Danio rerio acad8 Isobutyryl-CoA dehydrogenase, mitochondrial

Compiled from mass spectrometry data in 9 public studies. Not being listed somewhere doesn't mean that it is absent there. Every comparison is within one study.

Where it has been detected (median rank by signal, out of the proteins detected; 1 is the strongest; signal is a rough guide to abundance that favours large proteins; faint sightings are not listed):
• ventricle  #400 of 5000 (1 study)
• atrium  #430 of 5300 (1 study)
• sperm  #650 of 4700 (1 study)
• liver  #990 of 5200 (1 study)
• heart  #550 of 1200 (1 study)
• heart atrium  #480 of 830 (1 study)
• PAC2 cells  #1400 of 6400 (1 study)
• eye  #1700 of 2700 (1 study)
• larval trunk  #2600 of 5700 (1 study)
• embryo  #2200 of 3800 (1 study)

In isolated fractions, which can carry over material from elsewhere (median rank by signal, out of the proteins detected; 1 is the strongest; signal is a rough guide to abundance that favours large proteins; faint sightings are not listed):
• retina photoreceptors, outer segments  #260 of 1000 (1 study)